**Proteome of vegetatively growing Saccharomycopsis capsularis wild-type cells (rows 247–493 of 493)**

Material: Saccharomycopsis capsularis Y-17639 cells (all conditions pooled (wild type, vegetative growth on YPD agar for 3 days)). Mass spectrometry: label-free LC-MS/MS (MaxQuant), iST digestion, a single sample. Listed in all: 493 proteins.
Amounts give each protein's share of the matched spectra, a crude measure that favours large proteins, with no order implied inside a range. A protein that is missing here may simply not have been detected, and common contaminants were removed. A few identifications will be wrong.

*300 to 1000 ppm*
Symbol	Accession	Description
ADI1	A0AAV5QT01	Acireductone dioxygenase
COQ5	A0AAV5QVW1	2-methoxy-6-polyprenyl-1,4-benzoquinol methylase, mitochondrial
DASC09_000240	A0AAV5QED0	Protein phosphatase 2A structural subunit
DASC09_000370	A0AAV5QD85	Holocytochrome c-type synthase
DASC09_000520	A0AAV5QD96	Dolichyl-diphosphooligosaccharide--protein glycosyltransferase subunit STT3
DASC09_001160	A0AAV5QDZ8	Histone H2A
DASC09_001190	A0AAV5QDM8	ESCRT-III subunit protein
DASC09_001550	A0AAV5QVJ6	Histone H3
DASC09_001610	A0AAV5QE43	Dynamin-related GTPase
DASC09_001620	A0AAV5QDX4	Single-stranded telomeric DNA-binding/mRNA-binding protein
DASC09_001790	A0AAV5QDU5	Chorismate synthase
DASC09_001900	A0AAV5QEI2	S-adenosylmethionine synthase
DASC09_002030	A0AAV5QFB7	dynamin GTPase
DASC09_002280	A0AAV5QDS6	60S ribosomal protein L6
DASC09_002820	A0AAV5QEB1	Mitochondrial pyruvate carrier
DASC09_003060	A0AAV5QE99	Cox11 protein
DASC09_003150	A0AAV5QEZ8	3-isopropylmalate dehydratase
DASC09_003840	A0AAV5QFE7	Gcn1 protein
DASC09_003870	A0AAV5QEL9	Emp24 protein
DASC09_004210	A0AAV5QEC4	Trehalose-phosphatase
DASC09_005730	A0AAV5QER9	Cytochrome b-c1 complex subunit 7
DASC09_005770	A0AAV5QET5	Coatomer subunit beta'
DASC09_006630	A0AAV5QF15	FACT complex subunit
DASC09_006670	A0AAV5QF23	Ribosome-binding protein
DASC09_006700	A0AAV5QFW1	Altered inheritance of mitochondria protein 9, mitochondrial
DASC09_006760	A0AAV5QF46	Coatomer subunit alpha
DASC09_006830	A0AAV5QGQ2	E3 ubiquitin-protein ligase
DASC09_007470	A0AAV5QFM5	E3 ubiquitin ligase complex SCF subunit
DASC09_007790	A0AAV5QFL2	Glutathione S-transferase
DASC09_007860	A0AAV5QFL8	Serine hydroxymethyltransferase
DASC09_008860	A0AAV5QFQ7	ATP-dependent RNA helicase DHH1
DASC09_009110	A0AAV5QG58	Aspartate aminotransferase
DASC09_009160	A0AAV5QFT6	Tropomyosin
DASC09_009320	A0AAV5QG42	Ribosomal 60S subunit protein L31A
DASC09_009370	A0AAV5QFT5	Phosphomannomutase
DASC09_009530	A0AAV5QHJ7	Vesicular-fusion protein SEC18
DASC09_010120	A0AAV5QG01	T-complex protein 1 subunit zeta
DASC09_010400	A0AAV5QFK0	leucine--tRNA ligase
DASC09_010600	A0AAV5QH05	1,4-alpha-glucan-branching enzyme
DASC09_010970	A0AAV5QGL8	Lsb3 protein
DASC09_011110	A0AAV5QGE1	NADPH dehydrogenase
DASC09_011190	A0AAV5QHF5	V-type proton ATPase subunit F
DASC09_011300	A0AAV5QFT0	Ribosomal 60S subunit protein L32
DASC09_011340	A0AAV5QHH3	S16a
DASC09_011400	A0AAV5QHG9	Carnitine:acyl carnitine antiporter
DASC09_011480	A0AAV5QI43	Ent3 protein
DASC09_011570	A0AAV5QGT2	Vacuolar transporter chaperone complex subunit 4
DASC09_011660	A0AAV5QGV7	Sorting nexin 1
DASC09_011730	A0AAV5QGG1	Dck1 protein
DASC09_012000	A0AAV5QHM7	methylmalonate-semialdehyde dehydrogenase (CoA acylating)
DASC09_012370	A0AAV5QGK2	S-(hydroxymethyl)glutathione dehydrogenase
DASC09_012760	A0AAV5QGW1	T-complex protein 1 subunit delta
DASC09_013230	A0AAV5QGV4	non-specific serine/threonine protein kinase
DASC09_013370	A0AAV5QHA9	ATP-binding cassette glutathione S-conjugate transporter
DASC09_013600	A0AAV5QHS5	Multiprotein-bridging factor 1
DASC09_013630	A0AAV5QGR3	HTH APSES-type domain-containing protein
DASC09_013710	A0AAV5QH96	Phosphoribosylaminoimidazole carboxylase
DASC09_014040	A0AAV5QI67	1,3-beta-glucan synthase
DASC09_014210	A0AAV5QHK0	GPI ethanolamine phosphate transferase 1
DASC09_014680	A0AAV5QH15	Proteasome regulatory particle lid subunit
DASC09_014710	A0AAV5QHI4	Methenyltetrahydrofolate cyclohydrolase
DASC09_014720	A0AAV5QHP5	Bile acid-transporting ATPase
DASC09_014940	A0AAV5QIE5	Methionine aminopeptidase
DASC09_015400	A0AAV5QI99	26S proteasome regulatory subunit RPN1
DASC09_015790	A0AAV5QHN8	Tda3 protein
DASC09_016710	A0AAV5QI46	40S ribosomal protein S21
DASC09_017110	A0AAV5QI75	Eukaryotic translation initiation factor 2 subunit gamma
DASC09_017310	A0AAV5QIA6	Inositol-3-phosphate synthase
DASC09_017450	A0AAV5QHK2	Mannosyltransferase complex subunit
DASC09_017890	A0AAV5QIB0	RuvB-like helicase
DASC09_017980	A0AAV5QI04	cAMP-dependent protein kinase regulatory subunit
DASC09_018230	A0AAV5QK22	arginine--tRNA ligase
DASC09_018240	A0AAV5QJ95	Ribosomal 40S subunit protein S13
DASC09_018880	A0AAV5QI91	Alpha-aminoadipate reductase
DASC09_019330	A0AAV5QID6	Ornithine aminotransferase
DASC09_019350	A0AAV5QJQ4	T-complex protein 1 subunit eta
DASC09_019600	A0AAV5QJG9	Inosine-5'-monophosphate dehydrogenase
DASC09_019850	A0AAV5QI90	non-specific serine/threonine protein kinase
DASC09_020550	A0AAV5QK23	NADH-quinone oxidoreductase subunit D domain-containing protein
DASC09_020570	A0AAV5QJJ7	Acyl-coenzyme A oxidase
DASC09_021010	A0AAV5QJC0	Long-chain fatty acid-CoA ligase
DASC09_021200	A0AAV5QIN3	DNA-directed RNA polymerase subunit beta
DASC09_021290	A0AAV5QJL4	phenylalanine--tRNA ligase
DASC09_021430	A0AAV5QJ08	Eukaryotic translation initiation factor 3 subunit L
DASC09_021540	A0AAV5QK84	ATP synthase F(0) complex subunit e, mitochondrial
DASC09_021570	A0AAV5QJP6	Ribosomal eL28/Mak16 domain-containing protein
DASC09_021700	A0AAV5QK21	Septin
DASC09_022000	A0AAV5QK54	Multifunctional methyltransferase subunit trm112
DASC09_022390	A0AAV5QJK6	Eukaryotic translation initiation factor 5B
DASC09_022510	A0AAV5QJR4	Nascent polypeptide-associated complex subunit beta
DASC09_022600	A0AAV5QKA2	26S proteasome regulatory subunit 6B homolog
DASC09_022800	A0AAV5QKT6	Hsp90 cochaperone
DASC09_023230	A0AAV5QJH9	Transaldolase
DASC09_023320	A0AAV5QJN2	Scd6 protein
DASC09_023780	A0AAV5QLK1	Cell division control protein 10
DASC09_024420	A0AAV5QKG9	1,3-beta-glucanosyltransferase
DASC09_024510	A0AAV5QKA9	Negative regulator of the PHO system
DASC09_024660	A0AAV5QKC7	Farnesyl pyrophosphate synthase
DASC09_025020	A0AAV5QKN1	Mitogen-activated protein kinase
DASC09_025790	A0AAV5QKV1	Translation initiation factor eIF2 subunit alpha
DASC09_026330	A0AAV5QMB9	Arf family GTPase
DASC09_026780	A0AAV5QMF9	L-iditol 2-dehydrogenase
DASC09_027020	A0AAV5QLF2	Cytochrome b5 heme-binding domain-containing protein
DASC09_027130	A0AAV5QKK1	Gal83 protein
DASC09_027300	A0AAV5QM39	Csr1 protein
DASC09_027530	A0AAV5QMN5	Myosin 2
DASC09_027730	A0AAV5QKQ3	GTPase-activating protein
DASC09_027820	A0AAV5QKZ8	glucan endo-1,3-beta-D-glucosidase
DASC09_027840	A0AAV5QLZ2	Phosphotransferase
DASC09_027870	A0AAV5QLG9	sphingolipid C(9)-methyltransferase
DASC09_027980	A0AAV5QMT5	Protein-serine/threonine kinase
DASC09_028280	A0AAV5QMX0	Uricase
DASC09_028610	A0AAV5QLS3	GTPase-activating protein
DASC09_028880	A0AAV5QN32	Endonuclease LCL3
DASC09_029160	A0AAV5QLM4	Pub1 protein
DASC09_029560	A0AAV5QLX3	Glucose-6-phosphate 1-dehydrogenase
DASC09_029790	A0AAV5QMI5	Translation initiation factor eIF5
DASC09_030800	A0AAV5QLB7	Phosphoribosylaminoimidazole-succinocarboxamide synthase
DASC09_031080	A0AAV5QLX7	Endonuclease
DASC09_031250	A0AAV5QLG8	RNA-binding protein
DASC09_031850	A0AAV5QLM6	Rab family GTPase
DASC09_032560	A0AAV5QMS8	Ribosomal 40S subunit protein S23A
DASC09_032740	A0AAV5QMI4	Glutamate dehydrogenase
DASC09_032900	A0AAV5QLY0	NADH-ubiquinone oxidoreductase ESSS subunit
DASC09_033030	A0AAV5QMH3	Translation initiation factor eIF4E
DASC09_033060	A0AAV5QMP4	RuvB-like helicase
DASC09_033310	A0AAV5QN01	Ribulose-phosphate 3-epimerase
DASC09_033330	A0AAV5QMK2	Acyl-CoA dehydrogenase
DASC09_033450	A0AAV5QNX9	40S ribosomal protein S25
DASC09_033780	A0AAV5QMP7	Mitochondrial import inner membrane translocase subunit
DASC09_034320	A0AAV5QND3	Uncharacterized protein
DASC09_034510	A0AAV5QNC4	Chaperone ATPase
DASC09_034610	A0AAV5QNI9	Multifunctional fusion protein
DASC09_035780	A0AAV5QQ15	glycerol kinase
DASC09_035890	A0AAV5QNF0	Acetyltransferase component of pyruvate dehydrogenase complex
DASC09_035950	A0AAV5QNY5	Dihydroorotate dehydrogenase (quinone), mitochondrial
DASC09_035980	A0AAV5QN06	Survival protein SurE-like phosphatase/nucleotidase domain-containing protein
DASC09_036090	A0AAV5QP97	ATP-dependent RNA helicase DBP5
DASC09_036170	A0AAV5QP46	E1 ubiquitin-activating enzyme
DASC09_036520	A0AAV5QNE3	Homoserine dehydrogenase
DASC09_036550	A0AAV5QP39	argininosuccinate lyase
DASC09_036600	A0AAV5QPV8	asparagine--tRNA ligase
DASC09_037430	A0AAV5QQI4	Cbf1 protein
DASC09_037530	A0AAV5QNS8	Pumilio homology domain family member 3
DASC09_037710	A0AAV5QNZ9	Aspartokinase
DASC09_037940	A0AAV5QP69	ADP-ribosylation factor GTPase-activating protein
DASC09_038540	A0AAV5QPD4	Glutamine synthetase
DASC09_038590	A0AAV5QP51	ATP-dependent RNA helicase
DASC09_038610	A0AAV5QP96	Vps60 protein
DASC09_038700	A0AAV5QQH0	Guanine nucleotide exchange factor
DASC09_038860	A0AAV5QPR2	Protein-arginine N-methyltransferase
DASC09_038930	A0AAV5QQZ5	Peptidyl-prolyl cis-trans isomerase
DASC09_038970	A0AAV5QPN9	Hypoxanthine phosphoribosyltransferase
DASC09_039050	A0AAV5QNT5	Rho family guanine nucleotide exchange factor
DASC09_039510	A0AAV5QPI6	Dolichyl-diphosphooligosaccharide--protein glycosyltransferase subunit WBP1
DASC09_039650	A0AAV5QNY9	Ribosomal 60S subunit protein L5
DASC09_039750	A0AAV5QQU1	Tyrosine--tRNA ligase
DASC09_040240	A0AAV5QPM1	Protein transport protein SEC31
DASC09_040680	A0AAV5QPN1	Trehalase
DASC09_041080	A0AAV5QPI5	uracil phosphoribosyltransferase
DASC09_041490	A0AAV5QQX5	Proteasome core particle subunit alpha 3
DASC09_041820	A0AAV5QQH1	Uncharacterized protein
DASC09_042050	A0AAV5QPL9	Ssp120 protein
DASC09_042110	A0AAV5QQN8	Phosphatidyl synthase
DASC09_042220	A0AAV5QPW6	ubiquitinyl hydrolase 1
DASC09_042560	A0AAV5QQT7	Proteasome core particle subunit alpha 1
DASC09_042630	A0AAV5QQ71	Type 1 protein phosphatase-activating protein
DASC09_042660	A0AAV5QQE0	Uncharacterized protein
DASC09_042950	A0AAV5QPV1	Heat shock protein
DASC09_043090	A0AAV5QQF8	Adenyl-nucleotide exchange factor
DASC09_044010	A0AAV5QQR1	glutamine--tRNA ligase
DASC09_044110	A0AAV5QRB1	Deoxyhypusine synthase
DASC09_044240	A0AAV5QQV5	Proteasome regulatory particle lid subunit
DASC09_044400	A0AAV5QS49	Large ribosomal subunit protein uL3
DASC09_044720	A0AAV5QRW0	Mitochondrial import inner membrane translocase subunit TIM17
DASC09_044860	A0AAV5QRJ4	Alpha-1,4 glucan phosphorylase
DASC09_045220	A0AAV5QQQ0	Cytochrome b-c1 complex subunit 8
DASC09_045680	A0AAV5QSX2	Protein transporter
DASC09_045940	A0AAV5QRA0	Caj1 protein
DASC09_046180	A0AAV5QQU4	Malic enzyme
DASC09_046410	A0AAV5QRF4	Protein ARG5,6, mitochondrial
DASC09_046440	A0AAV5QS75	Proteasome regulatory particle lid subunit
DASC09_046630	A0AAV5QQY9	Velvet domain-containing protein
DASC09_046680	A0AAV5QRD1	Probable electron transfer flavoprotein subunit beta
DASC09_046740	A0AAV5QS95	Chromatin-silencing transcriptional regulator
DASC09_046980	A0AAV5QRF9	Mitogen-activated protein kinase
DASC09_047060	A0AAV5QS21	T-complex protein 1 subunit epsilon
DASC09_047680	A0AAV5QRA1	Nsr1 protein
DASC09_048120	A0AAV5QSD2	dihydroxy-acid dehydratase
DASC09_048570	A0AAV5QSH8	Isocitrate dehydrogenase
DASC09_048640	A0AAV5QS25	Aminotransferase
DASC09_048800	A0AAV5QRL6	Aha1 protein
DASC09_048980	A0AAV5QTW2	Gvp36 protein
DASC09_049070	A0AAV5QT51	Argininosuccinate synthase
DASC09_049230	A0AAV5QS01	Peptidyl-prolyl cis-trans isomerase
DASC09_049320	A0AAV5QSP4	Threonine--tRNA ligase, cytoplasmic
DASC09_049370	A0AAV5QT84	13 kDa ribonucleoprotein-associated protein
DASC09_049470	A0AAV5QSQ8	Nucleolar protein 58
DASC09_049880	A0AAV5QU54	26S proteasome regulatory subunit RPN2
DASC09_049890	A0AAV5QT45	Histidine--tRNA ligase, mitochondrial
DASC09_050310	A0AAV5QSK2	Cub1 protein
DASC09_051670	A0AAV5QSI7	CTP synthase
DASC09_051860	A0AAV5QTI2	T-complex protein 1 subunit gamma
DASC09_052300	A0AAV5QTH6	mRNA-binding translational repressor
DASC09_053080	A0AAV5QST2	Nascent polypeptide-associated complex subunit alpha
DASC09_053800	A0AAV5QTX3	Cytochrome c oxidase subunit
DASC09_053810	A0AAV5QU45	ACT domain-containing protein
DASC09_054280	A0AAV5QT53	Translation elongation factor 1 subunit beta
DASC09_054560	A0AAV5QUA8	Ribosomal 60S subunit protein L21A
DASC09_054680	A0AAV5QWC0	Cytochrome c oxidase polypeptide II
DASC09_055310	A0AAV5QUF8	Homoaconitase, mitochondrial
DASC09_055650	A0AAV5QUN5	Gim5 protein
DASC09_055680	A0AAV5QU33	homoisocitrate dehydrogenase
DASC09_055850	A0AAV5QU53	Mss51 protein
DASC09_056860	A0AAV5QV94	2,4-dienoyl-CoA reductase [(3E)-enoyl-CoA-producing]
DASC09_056910	A0AAV5QTX1	Vacuolar transporter chaperone
DASC09_056940	A0AAV5QUT5	Septin
DASC09_057160	A0AAV5QVC6	RP28
DASC09_057420	A0AAV5QU12	Ribosome assembly protein 1
DASC09_057780	A0AAV5QUM4	Exportin
DASC09_058050	A0AAV5QVC4	L-lactate dehydrogenase (cytochrome)
DASC09_058130	A0AAV5QVD2	Autophagy-related protein
DASC09_058620	A0AAV5QUB9	Pcs60 protein
DASC09_059120	A0AAV5QUP4	Coatomer subunit gamma
DASC09_059410	A0AAV5QVZ6	Serine/threonine-protein phosphatase
DASC09_060160	A0AAV5QW66	Respiratory supercomplex factor 1, mitochondrial
DASC09_060180	A0AAV5QVD3	MICOS complex subunit MIC10
DASC09_060190	A0AAV5QUP5	Metalloendopeptidase
DASC09_060400	A0AAV5QW10	Phospholipid-transporting ATPase
DASC09_060440	A0AAV5QX68	Actin-related protein 2/3 complex subunit 4
DASC09_060510	A0AAV5QUW7	Ggc1 protein
DASC09_061050	A0AAV5QWC8	Small ribosomal subunit protein uS4m
DASC09_061340	A0AAV5QXG1	Histone chaperone
DASC09_061420	A0AAV5QXH3	Ras family GTPase
DASC09_061650	A0AAV5QWJ6	GTP-binding protein RHO3
DASC09_061940	A0AAV5QXL8	Uncharacterized protein
DASC09_062300	A0AAV5QW03	Proteinase B
DASC09_063260	A0AAV5QWQ5	asparagine synthase (glutamine-hydrolyzing)
DASC09_063410	A0AAV5QWR7	glutamate--tRNA ligase
DASC09_063490	A0AAV5QVM8	Mannosyl-oligosaccharide glucosidase
DASC09_063660	A0AAV5QVV6	Chitin biosynthesis protein CHS5
DASC09_063930	A0AAV5QWH6	Ribonucleoside-diphosphate reductase
INT6	A0AAV5QUE9	Eukaryotic translation initiation factor 3 subunit E
LIA1	A0AAV5QVH5	Deoxyhypusine hydroxylase
MAP2	A0AAV5QMR3	Methionine aminopeptidase 2
MEF1	A0AAV5QVK4	Elongation factor G, mitochondrial
TIF34	A0AAV5QF66	Eukaryotic translation initiation factor 3 subunit I